Title: Proximity-labelled neighbours of active ARL5B (Q70L) on mitochondria of human HEK293T cells versus BioID2 alone

ARL5B, a close paralogue of ARL5A, is an ARF-family GTPase recruited to the trans-Golgi network by ARFRP1 and SYS1, where its GTP-bound form recruits the GARP tethering complex. A GTP-locked ARL5B (Q70L) lacking its N-terminal membrane helix was fused to the biotin ligase BioID2 and targeted to the mitochondrial outer membrane with a TOM20 sequence. Proteins biotinylated near the relocated bait were captured on NeutrAvidin beads and compared with cells expressing mitochondria-targeted BioID2 alone.

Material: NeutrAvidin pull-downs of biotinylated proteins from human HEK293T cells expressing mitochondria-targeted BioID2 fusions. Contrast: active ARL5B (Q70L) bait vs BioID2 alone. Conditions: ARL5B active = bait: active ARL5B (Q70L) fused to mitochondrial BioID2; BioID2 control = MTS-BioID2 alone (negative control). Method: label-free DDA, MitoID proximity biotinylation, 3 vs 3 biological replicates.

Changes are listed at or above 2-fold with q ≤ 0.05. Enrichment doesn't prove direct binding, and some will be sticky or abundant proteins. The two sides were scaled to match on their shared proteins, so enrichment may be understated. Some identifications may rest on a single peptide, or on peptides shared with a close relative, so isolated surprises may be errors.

Of 1506 proteins compared, 47 were enriched.

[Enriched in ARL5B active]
ARL5B (ADP-ribosylation factor-like protein 5B): 7800-fold; ARMH3 (Armadillo-like helical domain-containing protein 3): 42-fold; TES (Testin): 8.7-fold; HLTF (Helicase-like transcription factor): 5.9-fold; COMTD1 (Catechol O-methyltransferase domain-containing protein 1): 5.4-fold; MFF (Mitochondrial fission factor): 4.9-fold; VPS52 (Vacuolar protein sorting-associated protein 52 homolog): 4.7-fold; DIAPH3 (Protein diaphanous homolog 3): 4.7-fold; CISD1 (CDGSH iron-sulfur domain-containing protein 1): 4.7-fold; EIF4G2 (Eukaryotic translation initiation factor 4 gamma 2): 4.6-fold; OCIAD1 (OCIA domain-containing protein 1): 3.8-fold; NAP1L1 (Nucleosome assembly protein 1-like 1): 3.8-fold; G3BP1 (Ras GTPase-activating protein-binding protein 1): 3.7-fold; VPS13C (Intermembrane lipid transfer protein VPS13C): 3.6-fold; CCDC85C (Coiled-coil domain-containing protein 85C): 3.6-fold; BAG6 (Large proline-rich protein BAG6): 3.4-fold; STXBP5 (Syntaxin-binding protein 5): 3.3-fold; FKBP8 (Peptidyl-prolyl cis-trans isomerase FKBP8): 3.3-fold; ELAC2 (Zinc phosphodiesterase ELAC protein 2): 3.3-fold; EHD2 (EH domain-containing protein 2): 3.2-fold; TDRKH (Tudor and KH domain-containing protein): 3.1-fold; DVL1 (Segment polarity protein dishevelled homolog DVL-1): 3-fold; ALDH3A2 (Aldehyde dehydrogenase family 3 member A2): 2.9-fold; SLC37A4 (Glucose-6-phosphate exchanger SLC37A4): 2.9-fold; RFC5 (Replication factor C subunit 5): 2.8-fold; WDR48 (WD repeat-containing protein 48): 2.6-fold; ZC3HAV1 (Zinc finger CCCH-type antiviral protein 1): 2.6-fold.
DNAJC3 (DnaJ homolog subfamily C member 3): 2.6-fold; DVL3 (Segment polarity protein dishevelled homolog DVL-3): 2.5-fold; ARL5A (ADP-ribosylation factor-like protein 5A): 2.5-fold; EIF4G3 (Eukaryotic translation initiation factor 4 gamma 3): 2.5-fold; VPS26B (Vacuolar protein sorting-associated protein 26B): 2.4-fold; HAUS8 (HAUS augmin-like complex subunit 8): 2.4-fold; GNAS (Guanine nucleotide-binding protein G(s) subunit alpha isoforms XLas): 2.3-fold; AHNAK (Neuroblast differentiation-associated protein AHNAK): 2.2-fold; HSPA5 (Endoplasmic reticulum chaperone BiP): 2.2-fold; DVL2 (Segment polarity protein dishevelled homolog DVL-2): 2.2-fold; FUNDC2 (FUN14 domain-containing protein 2): 2.2-fold; FLNC (Filamin-C): 2.2-fold; HK1 (Hexokinase-1): 2.1-fold; NUDC (Nuclear migration protein nudC): 2.1-fold; AKAP1 (A-kinase anchor protein 1, mitochondrial): 2.1-fold; POLG (DNA polymerase subunit gamma-1): 2.1-fold; PALLD (Palladin): 2.1-fold.

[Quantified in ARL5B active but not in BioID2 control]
GDAP1 (Ganglioside-induced differentiation-associated protein 1): 3/3 replicates; VPS54 (Vacuolar protein sorting-associated protein 54): 3/3 replicates; TBC1D5 (TBC1 domain family member 5): 3/3 replicates.

ARMH3 is the most enriched protein after the bait, consistent with its role as an ARL5 effector that promotes PI4KB-dependent PI4P synthesis. The GARP subunits VPS52 and VPS54, known ARL5 effectors, are enriched with the active bait; VPS54 is not detected in the control at all. Outer mitochondrial membrane proteins such as MFF, FKBP8, CISD1 and FUNDC2 more likely reflect the bait's location than binding to ARL5B.